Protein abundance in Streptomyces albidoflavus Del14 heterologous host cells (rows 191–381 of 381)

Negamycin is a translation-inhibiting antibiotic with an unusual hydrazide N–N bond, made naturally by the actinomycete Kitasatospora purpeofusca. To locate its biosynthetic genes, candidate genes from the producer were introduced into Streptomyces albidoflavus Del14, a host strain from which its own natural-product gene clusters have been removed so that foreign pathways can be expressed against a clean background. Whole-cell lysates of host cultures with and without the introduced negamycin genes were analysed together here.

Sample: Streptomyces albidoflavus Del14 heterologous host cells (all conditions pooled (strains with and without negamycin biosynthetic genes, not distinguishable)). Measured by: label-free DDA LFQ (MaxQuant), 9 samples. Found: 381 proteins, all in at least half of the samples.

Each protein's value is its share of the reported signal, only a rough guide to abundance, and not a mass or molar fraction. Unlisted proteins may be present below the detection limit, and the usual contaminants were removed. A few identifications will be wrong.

CP004370.1_prot_AGI89332.1_2924 (Inositol-1-phosphate synthase): 0.098%; CP004370.1_prot_AGI90045.1_3637 (50S ribosomal protein L10): 0.098%; CP004370.1_prot_AGI89446.1_3038 (Secreted protein): 0.097%; CP004370.1_prot_AGI88376.1_1968 (NADH dehydrogenase): 0.097%; CP004370.1_prot_AGI87984.1_1576 (Integral membrane protein): 0.096%; CP004370.1_prot_AGI87927.1_1519 (arginine/ornithine binding protein): 0.095%; CP004370.1_prot_AGI91250.1_4842 (Transketolase): 0.094%; CP004370.1_prot_AGI90468.1_4060 (Fumarate hydratase class I): 0.094%; CP004370.1_prot_AGI91720.1_5312 (ATP phosphoribosyltransferase): 0.094%; CP004370.1_prot_AGI91055.1_4647 (Anthranilate phosphoribosyltransferase): 0.094%; CP004370.1_prot_AGI87902.1_1494 (Argininosuccinate synthase): 0.094%; CP004370.1_prot_AGI90347.1_3939 (Purine nucleoside phosphorylase): 0.093%; CP004370.1_prot_AGI88161.1_1753 (Ribonuclease PH): 0.093%; CP004370.1_prot_AGI89973.1_3565 (NADH-ubiquinone oxidoreductase chain E): 0.093%; CP004370.1_prot_AGI90309.1_3901 (Lipoprotein): 0.093%; CP004370.1_prot_AGI90546.1_4138 (Acyl-CoA dehydrogenase): 0.092%; CP004370.1_prot_AGI87581.1_1173 (Adenosylmethionine-8-amino-7-oxononanoate aminotransferase): 0.09%; CP004370.1_prot_AGI87489.1_1081 (Protein RecA): 0.089%; CP004370.1_prot_AGI89772.1_3364 (ATP-dependent zinc metalloprotease FtsH 1): 0.088%; CP004370.1_prot_AGI91199.1_4791 (Formate dehydrogenase): 0.088%; CP004370.1_prot_AGI89760.1_3352 (Aldehyde dehydrogenase): 0.088%; CP004370.1_prot_AGI90460.1_4052 (Integral membrane protein): 0.086%; CP004370.1_prot_AGI91034.1_4626 (Phage shock protein A): 0.086%; CP004370.1_prot_AGI89414.1_3006 (D-alanyl-D-alanine carboxypeptidase): 0.086%; CP004370.1_prot_AGI90039.1_3631 (Aspartate aminotransferase): 0.085%; CP004370.1_prot_AGI87217.1_809 (Ornithine carbamoyltransferase): 0.085%.
CP004370.1_prot_AGI90011.1_3603 (2-oxoglutarate ferredoxin oxidoreductase subunitbeta): 0.084%; CP004370.1_prot_AGI89846.1_3438 (Dihydroxy-acid dehydratase): 0.081%; CP004370.1_prot_AGI87045.1_637 (Acyl-CoA synthetase): 0.081%; CP004370.1_prot_AGI90296.1_3888 (Transferase): 0.08%; CP004370.1_prot_AGI90942.1_4534 (NADPH-dependent F420 reductase): 0.08%; CP004370.1_prot_AGI87519.1_1111 (Thymidylate synthase thyX): 0.079%; CP004370.1_prot_AGI90655.1_4247 (ATP-dependent Clp protease proteolytic subunit): 0.079%; CP004370.1_prot_AGI90854.1_4446 (Integral membrane protein): 0.079%; CP004370.1_prot_AGI90683.1_4275 (Zn-dependent protease with chaperone function): 0.079%; CP004370.1_prot_AGI90654.1_4246 (ATP-dependent Clp protease proteolytic subunit): 0.078%; CP004370.1_prot_AGI87828.1_1420 (Methylmalonyl-CoA epimerase): 0.077%; CP004370.1_prot_AGI88183.1_1775 (4-hydroxyphenylpyruvate dioxygenase): 0.077%; CP004370.1_prot_AGI89589.1_3181 (Phosphate transport system permease protein PstA): 0.076%; CP004370.1_prot_AGI90662.1_4254 (Cell shape determining protein, MreB/Mrl family): 0.076%; CP004370.1_prot_AGI91500.1_5092 (Proteasome subunit alpha): 0.075%; CP004370.1_prot_AGI89095.1_2687 (Endoribonuclease L-PSP family protein): 0.075%; CP004370.1_prot_AGI87506.1_1098 (Non-specific DNA-binding protein Dps / Iron-binding ferritin-like antioxidant protein / Ferroxidase): 0.075%; CP004370.1_prot_AGI89325.1_2917 (30S ribosomal protein S6): 0.074%; CP004370.1_prot_AGI89284.1_2876 (Aminotransferase): 0.074%; CP004370.1_prot_AGI87700.1_1292 (Delta-1-pyrroline-5-carboxylate dehydrogenase): 0.072%; CP004370.1_prot_AGI91125.1_4717 (Isoleucyl-tRNA synthetase): 0.071%; CP004370.1_prot_AGI87442.1_1034 (RNA polymerase, sigma 70 subunit, RpoD): 0.071%; CP004370.1_prot_AGI88506.1_2098 (Penicillin acylase): 0.07%; CP004370.1_prot_AGI89972.1_3564 (NADH-ubiquinone oxidoreductase chain D): 0.07%; CP004370.1_prot_AGI88260.1_1852 (NAD-specific glutamate dehydrogenase, large form): 0.07%; CP004370.1_prot_AGI89179.1_2771 (Tellurium resistance protein): 0.07%.
CP004370.1_prot_AGI87837.1_1429 (Hypothetical protein): 0.069%; CP004370.1_prot_AGI91485.1_5077 (Glycerol uptake facilitator protein): 0.069%; CP004370.1_prot_AGI87770.1_1362 (Enoyl-CoA hydratase): 0.068%; CP004370.1_prot_AGI86497.1_89 (Oxidoreductase): 0.067%; CP004370.1_prot_AGI88640.1_2232 (Citrate synthase (si)): 0.067%; CP004370.1_prot_AGI87708.1_1300 (Ketol-acid reductoisomerase): 0.067%; CP004370.1_prot_AGI88323.1_1915 (Catalase): 0.067%; CP004370.1_prot_AGI91718.1_5310 (6, 7-dimethyl-8-ribityllumazine synthase): 0.065%; CP004370.1_prot_AGI88053.1_1645 (Lysine decarboxylase): 0.065%; CP004370.1_prot_AGI88929.1_2521 (pyridoxamine 5-phosphate oxidase-related protein): 0.065%; CP004370.1_prot_AGI91680.1_5272 (integration host factor): 0.064%; CP004370.1_prot_AGI90967.1_4559 (Binding-protein-dependent transport system innermembrane component): 0.064%; CP004370.1_prot_AGI91916.1_5508 (secreted serine protease): 0.063%; CP004370.1_prot_AGI90801.1_4393 (Ferredoxin reductase): 0.062%; CP004370.1_prot_AGI89433.1_3025 (Aspartyl-tRNA synthetase): 0.061%; CP004370.1_prot_AGI90295.1_3887 (Hypothetical protein): 0.061%; CP004370.1_prot_AGI89130.1_2722 (Aminotransferase class III): 0.061%; CP004370.1_prot_AGI89590.1_3182 (PstC protein): 0.059%; CP004370.1_prot_AGI87694.1_1286 (3-isopropylmalate dehydrogenase): 0.057%; CP004370.1_prot_AGI91248.1_4840 (Glucose-6-phosphate 1-dehydrogenase): 0.057%; CP004370.1_prot_AGI91545.1_5137 (Translation initiation factor IF-3): 0.056%; CP004370.1_prot_AGI89353.1_2945 (DNA polymerase III beta subunit): 0.056%; CP004370.1_prot_AGI89122.1_2714 (Aspartokinase): 0.056%; CP004370.1_prot_AGI88407.1_1999 (Polyamine-transporting ATPase): 0.055%; CP004370.1_prot_AGI88224.1_1816 (UDP-N-acetylglucosamine 1-carboxyvinyltransferase): 0.054%; CP004370.1_prot_AGI86863.1_455 (Phosphatidylserine decarboxylase): 0.054%.
CP004370.1_prot_AGI91674.1_5266 (Dihydroorotase): 0.053%; CP004370.1_prot_AGI91557.1_5149 (3-hydroxybutyryl-CoA dehydrogenase): 0.053%; CP004370.1_prot_AGI87178.1_770 (ABC transporter solute-binding protein): 0.053%; CP004370.1_prot_AGI89671.1_3263 (Thiosulfate sulfurtransferase): 0.05%; CP004370.1_prot_AGI89096.1_2688 (Hypothetical protein): 0.05%; CP004370.1_prot_AGI90326.1_3918 (Adenosine deaminase): 0.049%; CP004370.1_prot_AGI86844.1_436 (aminoacylase): 0.049%; CP004370.1_prot_AGI91270.1_4862 (Transport associated protein): 0.049%; CP004370.1_prot_AGI91762.1_5354 (mannose-1-phosphate guanyltransferase): 0.047%; CP004370.1_prot_AGI91660.1_5252 (Alanyl-tRNA synthetase): 0.047%; CP004370.1_prot_AGI91898.1_5490 (6-phosphofructokinase): 0.047%; CP004370.1_prot_AGI89727.1_3319 (2, 3-bisphosphoglycerate-dependent phosphoglycerate mutase): 0.047%; CP004370.1_prot_AGI87412.1_1004 (Ferrochelatase, protoheme ferro-lyase): 0.046%; CP004370.1_prot_AGI91493.1_5085 (tRNA (Adenine-N(1)-)-methyltransferase): 0.046%; CP004370.1_prot_AGI91071.1_4663 (Acyl-CoA synthetase): 0.046%; CP004370.1_prot_AGI90359.1_3951 (Propionyl-CoA carboxylase, beta subunit): 0.046%; CP004370.1_prot_AGI91969.1_5561 (Succinate dehydrogenase flavoprotein subunit): 0.045%; CP004370.1_prot_AGI87615.1_1207 (Signal recognition particle, subunit Ffh SRP54): 0.045%; CP004370.1_prot_AGI87165.1_757 (Beta-ketoadipyl CoA thiolase): 0.044%; CP004370.1_prot_AGI89412.1_3004 (Branched-chain alpha keto acid dehydrogenase E1 beta subunit): 0.044%; CP004370.1_prot_AGI91844.1_5436 (Hypothetical protein): 0.044%; CP004370.1_prot_AGI86710.1_302 (Succinate-semialdehyde dehydrogenase): 0.043%; CP004370.1_prot_AGI89411.1_3003 (Branched-chain alpha-keto acid dehydrogenase E1-alpha subunit): 0.043%; CP004370.1_prot_AGI91856.1_5448 (Adenylosuccinate lyase): 0.042%; CP004370.1_prot_AGI90587.1_4179 (Hypothetical protein): 0.042%; KPUR_ATCC21470_08071: 0.042%.
CP004370.1_prot_AGI89980.1_3572 (NADH-ubiquinone oxidoreductase chain L): 0.042%; CP004370.1_prot_AGI89513.1_3105 (Chaperone protein DnaK): 0.041%; CP004370.1_prot_AGI88082.1_1674 (Oligopeptide transport ATP-binding protein OppF): 0.04%; CP004370.1_prot_AGI91266.1_4858 (Large secreted protein): 0.039%; CP004370.1_prot_AGI87851.1_1443 (ATP synthase gamma chain): 0.039%; KPUR_ATCC21470_08073: 0.038%; CP004370.1_prot_AGI91262.1_4854 (Aminotransferase): 0.038%; CP004370.1_prot_AGI87224.1_816 (Monooxygenase): 0.038%; CP004370.1_prot_AGI87853.1_1445 (ATP synthase delta chain): 0.038%; CP004370.1_prot_AGI91133.1_4725 (secreted alkaline phosphatase): 0.038%; CP004370.1_prot_AGI90362.1_3954 (Enoyl-CoA hydratase): 0.037%; CP004370.1_prot_AGI87547.1_1139 (Prolyl-tRNA synthetase, bacterial type): 0.037%; CP004370.1_prot_AGI90712.1_4304 (Protease): 0.037%; CP004370.1_prot_AGI91227.1_4819 (Stress protein): 0.036%; CP004370.1_prot_AGI87560.1_1152 (Aldehyde dehydrogenase): 0.035%; CP004370.1_prot_AGI88165.1_1757 (Metal-dependent hydrolases of the beta-lactamasesuperfamily III): 0.034%; CP004370.1_prot_AGI87481.1_1073 (Glutamate uptake system ATP-binding protein): 0.034%; CP004370.1_prot_AGI91285.1_4877 (Amidohydrolase 3): 0.034%; KPUR_ATCC21470_08072: 0.034%; CP004370.1_prot_AGI88087.1_1679 (GTP-binding protein TypA/BipA): 0.033%; CP004370.1_prot_AGI91188.1_4780 (2, 3-cyclic-nucleotide 2-phosphodiesterase): 0.033%; CP004370.1_prot_AGI88287.1_1879 (Cation diffusion facilitator family transporter): 0.032%; CP004370.1_prot_AGI89717.1_3309 (Hypothetical protein): 0.032%; CP004370.1_prot_AGI90454.1_4046: 0.032%; CP004370.1_prot_AGI89522.1_3114 (Chaperone protein ClpB): 0.031%; CP004370.1_prot_AGI89328.1_2920 (Alanine racemase domain-containing protein): 0.031%.
CP004370.1_prot_AGI91429.1_5021 (Homogentisate 1, 2-dioxygenase): 0.031%; CP004370.1_prot_AGI86496.1_88 (Low-specificity L-threonine aldolase): 0.031%; CP004370.1_prot_AGI90141.1_3733 (Inosine-5-monophosphate dehydrogenase): 0.031%; CP004370.1_prot_AGI90311.1_3903 (Sugar ABC transporter integral membrane protein): 0.03%; CP004370.1_prot_AGI89293.1_2885 (cupin domain-containing protein): 0.03%; CP004370.1_prot_AGI89354.1_2946 (6-phosphogluconate dehydrogenase, decarboxylating): 0.03%; CP004370.1_prot_AGI88226.1_1818 (NADP-dependent malic enzyme): 0.03%; CP004370.1_prot_AGI89064.1_2656 (Thymidylate kinase): 0.029%; CP004370.1_prot_AGI91813.1_5405 (Undecaprenyl-diphosphatase): 0.029%; CP004370.1_prot_AGI87803.1_1395 (Thioredoxin): 0.029%; CP004370.1_prot_AGI86600.1_192 (Xylose isomerase): 0.029%; CP004370.1_prot_AGI88225.1_1817 (DNA-binding protein HU 1): 0.029%; CP004370.1_prot_AGI88176.1_1768 (Secreted protease): 0.028%; CP004370.1_prot_AGI91114.1_4706 (Phospho-N-acetylmuramoyl-pentapeptide- transferase): 0.028%; CP004370.1_prot_AGI86974.1_566 (Malate synthase): 0.028%; CP004370.1_prot_AGI86583.1_175 (ATP-dependent helicase): 0.027%; CP004370.1_prot_AGI89337.1_2929 (Transmembrane protein): 0.027%; CP004370.1_prot_AGI86894.1_486 (Gamma-glutamyltranspeptidase): 0.026%; CP004370.1_prot_AGI86484.1_76 (Geranylgeranyl reductase): 0.026%; CP004370.1_prot_AGI91233.1_4825 (Excinuclease ABC subunit A): 0.025%; CP004370.1_prot_AGI87218.1_810 (Arginine deiminase 1): 0.025%; CP004370.1_prot_AGI88368.1_1960 (Integral membrane protein): 0.025%; CP004370.1_prot_AGI89967.1_3559 (Geranylgeranyl reductase): 0.025%; CP004370.1_prot_AGI87709.1_1301 (Acetolactate synthase small subunit): 0.025%; CP004370.1_prot_AGI89196.1_2788 (Amidophosphoribosyltransferase): 0.025%; CP004370.1_prot_AGI89879.1_3471 (Lysyl-tRNA synthetase (class I)): 0.025%.
CP004370.1_prot_AGI89970.1_3562 (NADH-ubiquinone oxidoreductase chain B): 0.024%; CP004370.1_prot_AGI89124.1_2716 (Hypothetical protein): 0.024%; CP004370.1_prot_AGI87055.1_647 (Hypothetical protein): 0.024%; CP004370.1_prot_AGI90903.1_4495 (NGG1-interacting factor 3): 0.024%; CP004370.1_prot_AGI88083.1_1675 (Oligopeptide transport ATP-binding protein OppD): 0.023%; CP004370.1_prot_AGI91242.1_4834 (Triosephosphate isomerase): 0.023%; CP004370.1_prot_AGI90745.1_4337 (Glycyl-tRNA synthetase): 0.023%; CP004370.1_prot_AGI90108.1_3700 (YjeF-related protein): 0.022%; CP004370.1_prot_AGI91239.1_4831 (Sporulation transcription regulator whiA): 0.022%; CP004370.1_prot_AGI87867.1_1459 (Threonine synthase): 0.022%; CP004370.1_prot_AGI88928.1_2520 (Cysteinyl-tRNA synthetase): 0.021%; CP004370.1_prot_AGI87950.1_1542 (anti-sigma factor rshA): 0.021%; CP004370.1_prot_AGI90688.1_4280 (Iojap-like protein): 0.02%; CP004370.1_prot_AGI90971.1_4563 (Alpha-amylase): 0.02%; CP004370.1_prot_AGI90042.1_3634 (50S ribosomal protein L11): 0.02%; CP004370.1_prot_AGI87112.1_704 (Ferredoxin-nitrite reductase): 0.02%; CP004370.1_prot_AGI91618.1_5210 (Hypothetical protein): 0.019%; CP004370.1_prot_AGI89971.1_3563 (NADH-ubiquinone oxidoreductase chain C): 0.018%; CP004370.1_prot_AGI91673.1_5265 (Aspartate carbamoyltransferase): 0.017%; CP004370.1_prot_AGI90735.1_4327 (Metalloprotease): 0.016%; CP004370.1_prot_AGI91350.1_4942 (Sporulation-control protein): 0.015%; CP004370.1_prot_AGI88074.1_1666 (Peptidase): 0.015%; CP004370.1_prot_AGI89065.1_2657 (DNA topoisomerase I): 0.015%; CP004370.1_prot_AGI87427.1_1019 (Topoisomerase IV subunit A): 0.014%; CP004370.1_prot_AGI91104.1_4696 (membrane protein): 0.014%; CP004370.1_prot_AGI86775.1_367 (Ribose ABC transport system, permease protein RbsC / Ribose ABC transport system, periplasmic ribose-binding protein RbsB): 0.014%.
CP004370.1_prot_AGI88770.1_2362 (Alpha, alpha-trehalose-phosphate synthase): 0.014%; CP004370.1_prot_AGI88149.1_1741 (DUF1707 domain containing protein): 0.013%; CP004370.1_prot_AGI90222.1_3814 (integrin-like protein): 0.013%; CP004370.1_prot_AGI86485.1_77 (M20/M25/M40 family peptidase): 0.013%; CP004370.1_prot_AGI89288.1_2880 (Thiamine biosynthesis protein ThiC): 0.013%; CP004370.1_prot_AGI91048.1_4640 (Integral membrane protein): 0.013%; CP004370.1_prot_AGI87796.1_1388 (6-phosphofructokinase): 0.011%; CP004370.1_prot_AGI90119.1_3711 (Alanine racemase): 0.01%; CP004370.1_prot_AGI87426.1_1018 (Zinc protease): 0.0091%.